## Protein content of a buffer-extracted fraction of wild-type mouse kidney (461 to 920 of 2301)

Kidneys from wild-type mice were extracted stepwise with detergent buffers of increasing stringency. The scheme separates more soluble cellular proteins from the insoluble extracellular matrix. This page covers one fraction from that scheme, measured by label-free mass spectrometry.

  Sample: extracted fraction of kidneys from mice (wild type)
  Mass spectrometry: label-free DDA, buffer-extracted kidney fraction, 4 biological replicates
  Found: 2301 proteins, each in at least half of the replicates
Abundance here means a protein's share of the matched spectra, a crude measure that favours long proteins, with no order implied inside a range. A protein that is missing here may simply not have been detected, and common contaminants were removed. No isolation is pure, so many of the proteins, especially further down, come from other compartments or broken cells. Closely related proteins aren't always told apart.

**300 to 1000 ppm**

| Gene | Accession |
| --- | --- |
| Abcb10 | Q9JI39 |
| Abcb6 | Q9DC29 |
| Abcb7 | Q61102 |
| Abcb8 | Q9CXJ4 |
| Abcc1 | O35379 |
| Acaa1a | Q921H8 |
| Acly | Q91V92 |
| Acnat1 | A2AKK5 |
| Acot13 | Q9CQR4 |
| Acot6/Acot5/Acot4 | Q32Q92 |
| Acsf2 | Q8VCW8 |
| Acsf3 | Q3URE1 |
| Acsm5 | Q8BGA8 |
| Actn3/Actn1 | O88990 |
| Add1 | Q9QYC0 |
| Add3 | Q9QYB5 |
| Adh5 | P28474 |
| Agk | Q9ESW4 |
| Akr1c6/Akr1c18/Akr1c21 | P70694 |
| Aldh5a1 | Q8BWF0 |
| Alg2 | Q9DBE8 |
| Amn | Q99JB7 |
| Amt | Q8CFA2 |
| Anxa3 | O35639 |
| Anxa4 | P97429 |
| Anxa7 | Q07076 |
| Ap1b1 | O35643 |
| Ap1g1 | P22892 |
| Apeh | Q8R146 |
| Apoa1 | Q00623 |
| Apoa4 | P06728 |
| Aqp1 | Q02013 |
| Arf3/Arf1/Arf2 | P61205 |
| Arhgdia | Q99PT1 |
| Arpc1a | Q9R0Q6 |
| Arpc1b | Q9WV32 |
| Arpc2 | Q9CVB6 |
| Asph | A2AL74 |
| Atl1/Atl3 | Q8BH66 |
| Atp13a1 | Q9EPE9 |
| Atp1b3 | P97370 |
| Atp5mf | P56135 |
| Atp5mk | Q78IK2 |
| Atp6v0a1 | Q9Z1G4 |
| Atp6v0c | P63082 |
| Atp6v0d1 | P51863 |
| Atp6v1c2 | Q99L60 |
| Atp6v1d | P57746 |
| Atp6v1g1 | Q9CR51 |
| Bcap31 | Q61335 |
| Bcat2 | O35855 |
| Bckdha | P50136 |
| Bsg | P18572 |
| C1qbp | O35658 |
| Calb1/Calb2 | P12658 |
| Cand1 | Q6ZQ38 |
| Capn2 | O08529 |
| Capza2 | P47754 |
| Cct2 | P80314 |
| Cct5 | P80316 |
| Cct6a/Cct6b | P80317 |
| Cct7 | P80313 |
| Cda | P56389 |
| Cdc42/Rhoq/Rhoj | P60766 |
| Cdh1 | P09803 |
| Cdhr2 | E9Q7P9 |
| Cdhr5 | Q8VHF2 |
| Ces1f | Q91WU0 |
| Ces5a/Ces2a/Ces2c | Q6AW46 |
| Cfl1 | P18760 |
| Chchd3 | Q9CRB9 |
| Ckap4 | Q8BMK4 |
| Clcn5 | Q9WVD4 |
| Clic1 | Q9Z1Q5 |
| Clic4 | Q9QYB1 |
| Clpb | Q60649 |
| Clpp | O88696 |
| Clpx | Q9JHS4 |
| Cltrn | Q9ESG4 |
| Clybl | Q8R4N0 |
| Cndp2 | Q9D1A2 |
| Copa | Q8CIE6 |
| Copb2 | O55029 |
| Coq5 | Q9CXI0 |
| Cox5a | P12787 |
| Cp | Q61147 |
| Cpm | Q80V42 |
| Cpne7/Cpne4/Cpne3/… | Q0VE82 |
| Cpox | P36552 |
| Crat | P47934 |
| Cryl1 | Q99KP3 |
| Ctnnb1 | D3Z5Q1 |
| Ctsa | P16675 |
| Ctsb | P10605 |
| Ctsd | P18242 |
| Cyb5a | P56395 |
| Cyct/Cycs | P00015 |
| Cyp2j11 | Q3UNV2 |
| Cyp4a10 | O88833 |
| Cyp4a12b/Cyp4a14/Cyp4a12a | A2A974 |
| Cyp51a1 | Q8K0C4 |
| D1Pas1/Ddx3x | P16381 |
| Dao | P18894 |
| Ddah1 | Q9CWS0 |
| Ddb1 | Q3U1J4 |
| Ddx1 | Q91VR5 |
| Dglucy | Q8BH86 |
| Dhrs7b | Q99J47 |
| Dhx9 | O70133 |
| Dnajc3 | Q91YW3 |
| Dpysl2 | O08553 |
| Ech1 | O35459 |
| Echdc2 | Q3TLP5 |
| Eci2 | Q9WUR2 |
| Eef1g | Q9D8N0 |
| Eftud2 | O08810 |
| Ehd4 | Q9EQP2 |
| Eif3a | P23116 |
| Eif5a/Eif5a2 | P63242 |
| Elavl1 | P70372 |
| Emc3 | Q99KI3 |
| Emc8 | O70378 |
| Epb41 | A0A571BEG4 |
| Epb42 | P49222 |
| Epcam | Q99JW5 |
| Ephx1 | Q9D379 |
| Ermp1 | Q3UVK0 |
| Erp29 | P57759 |
| Esyt1 | Q3U7R1 |
| Ethe1 | Q9DCM0 |
| Faah | O08914 |
| Fah | P35505 |
| Fahd1 | Q8R0F8 |
| Fahd2a | Q3TC72 |
| Fam162a | Q9D6U8 |
| Fech | P22315 |
| Fgb | Q8K0E8 |
| Fgg | Q8VCM7 |
| Fhl1 | P97447 |
| Galnt11 | Q921L8 |
| Gatd3 | Q9D172 |
| Gcat | O88986 |
| Gclc | P97494 |
| Gcnt1 | Q09324 |
| Gcsh | Q91WK5 |
| Gfm1 | Q8K0D5 |
| Glb1 | P23780 |
| Gldc | Q91W43 |
| Glod4 | Q9CPV4 |
| Glul | P15105 |
| Gna13 | P27601 |
| Gnas | P63094 |
| Gnb2 | P62880 |
| Gnpda1/Gnpda2 | O88958 |
| Got1 | P05201 |
| Gpd1 | P13707 |
| Gpx1 | P11352 |
| Grhpr | Q91Z53 |
| Grpel1 | Q99LP6 |
| Gss | P51855 |
| Gsta2/Gsta1 | P10648 |
| Gstm5 | P48774 |
| Gstp1/Gstp2 | P19157 |
| Gstt2 | Q61133 |
| Gstt3 | G3UX05 |
| Gstz1 | Q9WVL0 |
| H1-0 | P10922 |
| H4c1 | P62806 |
| H6pd | Q8CFX1 |
| Hadh | Q61425 |
| Hagh | Q99KB8 |
| Hdlbp | Q8VDJ3 |
| Hibch | Q8QZS1 |
| Hint2 | Q9D0S9 |
| Hint3 | Q9CPS6 |
| Hmgb1 | P63158 |
| Hnrnpa1 | P49312 |
| Hnrnpa2b1 | O88569 |
| Hnrnpf | Q9Z2X1 |
| Hnrnpk | B2M1R6 |
| Hnrnpm | Q9D0E1 |
| Hnrnpr | F7B5B5 |
| Hp1bp3 | Q3TEA8 |
| Hpcal1/Hpca | P62748 |
| Hpx | Q91X72 |
| Hsd11b2 | P51661 |
| Hsd17b13/Hsd17b11 | Q8VCR2 |
| Hsp90aa1 | P07901 |
| Hspa4 | Q61316 |
| Hspe1 | Q64433 |
| Iah1 | Q9DB29 |
| Ide | Q9JHR7 |
| Isoc2a | P85094 |
| Itga1 | Q3V3R4 |
| Itgav | P43406 |
| Itgb1 | P09055 |
| Jup | Q02257 |
| Kl | O35082 |
| Klk1b5/Klk1 | P15945 |
| Kmo | Q91WN4 |
| Kpnb1 | P70168 |
| L1cam | P11627 |
| L2hgdh | Q91YP0 |
| Ldhd | Q7TNG8 |
| Lgals1 | P16045 |
| Llgl2 | Q3TJ91 |
| Lman2 | Q9DBH5 |
| Lmnb2 | P21619 |
| Lonp2 | Q9DBN5 |
| Lrpap1 | P55302 |
| Lrrc59 | Q922Q8 |
| Lyplal1 | Q3UFF7 |
| Lyz2 | P08905 |
| Man2a1/Man2a2 | P27046 |
| Marchf5 | Q3KNM2 |
| Me1 | P06801 |
| Mecr | Q9DCS3 |
| Mfn1 | Q811U4 |
| Mgst1 | Q91VS7 |
| Mif | P34884 |
| Miox | Q9QXN5 |
| Mlycd | Q99J39 |
| Mogs | Q80UM7 |
| Mpp1 | P70290 |
| Mpst | Q99J99 |
| Mrps34 | Q9JIK9 |
| mt-Nd2 | P03893 |
| Mtch1 | Q791T5 |
| Mtco1 | P00397 |
| Mtnd4 | P03911 |
| Myof | Q69ZN7 |
| Nampt | Q99KQ4 |
| Napb/Napa | P28663 |
| Naxd | Q9CZ42 |
| Naxe | Q8K4Z3 |
| Ndufa2 | Q9CQ75 |
| Ndufa5 | Q9CPP6 |
| Ndufa7 | Q9Z1P6 |
| Ndufb11 | O09111 |
| Ndufb4 | Q9CQC7 |
| Ndufb6 | Q3UIU2 |
| Ndufb8 | Q9D6J5 |
| Ndufc2 | Q9CQ54 |
| Ndufs4 | Q9CXZ1 |
| Ndufs6 | P52503 |
| Ndufs8 | Q8K3J1 |
| Nfs1 | Q9Z1J3 |
| Nipsnap2 | O55126 |
| Nit1 | Q8VDK1 |
| Nono | Q99K48 |
| Npepps | Q11011 |
| Nsf | P46460 |
| Nucb1 | Q02819 |
| Nup155 | Q99P88 |
| Nup210 | Q9QY81 |
| Osbpl8 | B9EJ86 |
| Pacsin2 | Q9WVE8 |
| Paics | Q9DCL9 |
| Papss2 | O88428 |
| Park7 | Q99LX0 |
| Pcbp1 | P60335 |
| Pdcd6 | P12815 |
| Pdhx | Q8BKZ9 |
| Pebp1/Pbp2 | P70296 |
| Pfn1 | P62962 |
| Pgd | Q9DCD0 |
| Phyh | O35386 |
| Plg | P20918 |
| Pls1 | Q3V0K9 |
| Pls3 | Q99K51 |
| Plvap | Q91VC4 |
| Pnp | P23492 |
| Podxl | Q9R0M4 |
| Poldip2 | Q91VA6 |
| Ppa2 | Q91VM9 |
| Ppic | P30412 |
| Ppp1ca/Ppp1cc | P62137 |
| Ppp2cb/Ppp2ca | P62715 |
| Prdx4 | O08807 |
| Prdx6 | O08709 |
| Preb | Q9WUQ2 |
| Prkcsh | O08795 |
| Prodh2 | Q8VCZ9 |
| Prpf8 | Q99PV0 |
| Prph/Vim | P15331 |
| Prxl2a | Q9CYH2 |
| Psmd11 | G3UYI4 |
| Ptcd3 | Q14C51 |
| Ptgr3 | Q8BGC4 |
| Pura | P42669 |
| Pyroxd2 | Q3U4I7 |
| Pzp | Q61838 |
| Rab18 | P35293 |
| Rab1a/Rab15 | P62821 |
| Rab21 | P35282 |
| Rab6a | P35279 |
| Ralb | Q9JIW9 |
| Rap1a | P62835 |
| Rbm47 | Q91WT8 |
| Rdh14 | Q9ERI6 |
| Rdx | P26043 |
| Retsat | Q64FW2 |
| Rmdn1 | Q9DCV4 |
| Rmnd1 | Q8CI78 |
| Rpl10l/Rpl10 | P86048 |
| Rpl12 | P35979 |
| Rpl13 | P47963 |
| Rpl14 | Q9CR57 |
| Rpl15 | Q9CZM2 |
| Rpl18 | P35980 |
| Rpl21 | O09167 |
| Rpl23 | P62830 |
| Rpl27 | P61358 |
| Rpl30 | P62889 |
| Rpl7a | P12970 |
| Rpl8 | P62918 |
| Rpl9 | P51410 |
| Rplp0 | P14869 |
| Rps12 | P63323 |
| Rps13 | P62301 |
| Rps14 | P62264 |
| Rps15a | P62245 |
| Rps16 | P14131 |
| Rps17 | P63276 |
| Rps18 | P62270 |
| Rps9 | Q6ZWN5 |
| Rras | P10833 |
| Rtn4ip1 | Q924D0 |
| Scin | Q60604 |
| Scrn2 | Q8VCA8 |
| Sec31a | Q3UPL0 |
| Sec63 | Q8VHE0 |
| Serpina1d | Q00897 |
| Sfxn3 | Q91V61 |
| Sigirr | Q9JLZ8 |
| Slc13a3 | Q91Y63 |
| Slc22a13 | Q6A4L0 |
| Slc22a19 | Q8VCA0 |
| Slc22a8 | O88909 |
| Slc25a1 | Q8JZU2 |
| Slc25a16 | Q8C0K5 |
| Slc25a35 | Q5SWT3 |
| Slc25a42 | Q8R0Y8 |
| Slc25a45 | Q8CFJ7 |
| Slc2a2 | P14246 |
| Slc5a1 | Q8C3K6 |
| Slc5a12 | Q49B93 |
| Slc5a8 | Q8BYF6 |
| Slc67a1 | Q78KK3 |
| Slc6a20b/Slc6a20a | O88575 |
| Smpd2 | O70572 |
| Snap91 | A0A5F8MPL3 |
| Snrpd3 | P62320 |
| Sod1 | P08228 |
| Sod2 | P09671 |
| Sri | Q6P069 |
| Srsf1 | Q6PDM2 |
| Stip1 | Q60864 |
| Stt3a | P46978 |
| Stt3b | Q3TDQ1 |
| Stxbp2 | Q64324 |
| Tagln2 | Q9WVA4 |
| Tcp1 | P11983 |
| Tecr | Q9CY27 |
| Tfam | P40630 |
| Tgm2 | P21981 |
| Thnsl2 | Q80W22 |
| Timm44 | O35857 |
| Tm9sf3 | Q9ET30 |
| Tmed10 | Q9D1D4 |
| Tmed7 | D3YZZ5 |
| Tmem135 | Q9CYV5 |
| Tmt1b | Q9DD20 |
| Top1/Top1mt | Q04750 |
| Top2a/Top2b | Q01320 |
| Tpm4 | Q6IRU2 |
| Tpp1 | O89023 |
| Tpr | F6ZDS4 |
| Treh | Q9JLT2 |
| Tsfm | Q9CZR8 |
| Tubb5 | P99024 |
| Txndc5 | Q91W90 |
| Txnrd2 | A0A0M3HEP9 |
| U2af2 | P26369 |
| Uba1y/Uba1 | P31254 |
| Ubb/Ubc/Rps27a | P0CG49 |
| Ugt1a9 | Q62452 |
| Upf1 | Q9EPU0 |
| Uqcr10 | Q8R1I1 |
| Uqcrb | Q9D855 |
| Uqcrfs1 | Q9CR68 |
| Uqcrq | Q9CQ69 |
| Vapa | Q9WV55 |
| Vat1 | Q62465 |
| Wdr1 | O88342 |
| Xpnpep1 | Q6P1B1 |
| Xylb | Q3TNA1 |

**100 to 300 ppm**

| Gene name | Accession |
| --- | --- |
| Ahsg | P29699 |
| Anxa1 | P10107 |
| Arf6 | P62331 |
| Bckdhb | Q6P3A8 |
| Bgn | P28653 |
| Calm1/Calm2/Calm3/… | P0DP26 |
| Calu | O35887 |
| Chchd6 | Q91VN4 |
| Cisd2 | Q9CQB5 |
| Cpne1 | B7ZCP4 |
| Csad | A0A2R8VHX0 |
| Csnk2a1 | Q60737 |
| Ctnnd1 | D3Z2H2 |
| Ctsh | P49935 |
| Dap3 | A0A0R4J1B9 |
| Dhrs1 | Q99L04 |
| Dnaja1 | P63037 |
| Eprs1 | Q8CGC7 |
| Faf2 | Q3TDN2 |
| G6pc1 | P35576 |
| Gclm | O09172 |
| Glyctk | Q8QZY2 |
| Gpam | Q61586 |
| Hnrnpab | Q99020 |
| Hsd17b8 | P50171 |
| Itpr2 | Q9Z329 |
| Khk | P97328 |
| Lrba | Q9ESE1 |
| Lypla1 | P97823 |
| Micos13 | Q8R404 |
| Mrps9 | Q9D7N3 |
| Mybbp1a | Q7TPV4 |
| Nccrp1 | G3X9C2 |
| Nherf2 | Q9JHL1 |
| Nt5e | Q61503 |
| Pdk3 | Q922H2 |
| Pdxk | Q8K183 |
| Pecam1 | Q08481 |
| Pepd | Q11136 |
| Pfkl | P12382 |
| Ppif | Q99KR7 |
| Prps2 | Q9CS42 |
| Psma6 | Q9QUM9 |
| Psmd1 | Q3TXS7 |
| Ptgs1/Ptgs2 | P22437 |
| Rcn2 | Q8BP92 |
| Rpl7 | P14148 |
| Rps20 | P60867 |
| Rps5 | P97461 |
| Rtcb | Q99LF4 |
| Sars1 | P26638 |
| Sdr39u1 | Q5M8N4 |
| Slc25a51 | Q5HZI9 |
| Slc5a3 | Q9JKZ2 |
| Slc8a1 | P70414 |
| Snrpd1 | P62315 |
| Ssr4 | Q62186 |
| Timm50 | Q9D880 |
| Tmed4 | Q8R1V4 |
| Tmed9 | Q99KF1 |
| Tns1 | A0A087WQM0 |
| Tram1 | Q91V04 |
| Ywhaz | P63101 |